**Zea mays Tripeptidyl-peptidase 2 (ZEAMMB73_Zm00001d017522)**

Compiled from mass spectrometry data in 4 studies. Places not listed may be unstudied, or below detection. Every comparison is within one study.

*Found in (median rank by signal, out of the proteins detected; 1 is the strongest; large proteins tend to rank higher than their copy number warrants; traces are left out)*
* root | no. 260 of 3700 (2 studies, 140 to 380)
* root (Zea mays with Herbaspirillum seropedicae) | no. 340 of 1000 (1 study)
* leaf | no. 920 of 1700 (1 study)